Cavia porcellus HSPG2 – Uncharacterized protein

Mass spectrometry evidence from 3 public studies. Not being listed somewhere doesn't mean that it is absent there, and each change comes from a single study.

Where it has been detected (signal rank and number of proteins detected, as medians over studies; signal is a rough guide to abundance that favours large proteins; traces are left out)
- sclera: #34 of 6100 (1 study)
- choroid: #58 of 6700 (1 study)
- cochlea: #200 of 1300 (1 study)

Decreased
- left ventricle free wall of guinea pig hearts; aortic constriction plus isoproterenol heart failure vs sham control: 1.4-fold (n=4)